## MLEC, Malectin, Equus caballus

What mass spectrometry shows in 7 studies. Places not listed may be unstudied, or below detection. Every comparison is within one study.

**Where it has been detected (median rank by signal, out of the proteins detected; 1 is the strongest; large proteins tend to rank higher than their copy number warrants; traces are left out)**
  right ventricle — #1200 of 4600 (1 study)
  common digital extensor tendon — #1400 of 3800 (1 study)
  superficial digital flexor tendon — #1700 of 4600 (1 study)
  right atrium — #1600 of 3900 (2 studies, 1200 to 2000)
  left ventricle — #1700 of 3600 (2 studies, 1400 to 1900)
  articular cartilage — #1500 of 3000 (1 study)
  deep digital flexor tendon — #1800 of 3900 (1 study)
  left atrium — #1600 of 3100 (3 studies, 1300 to 1700)
  endometrium — #1400 of 2000 (1 study)
  myofibroblasts — #2200 of 3200 (1 study)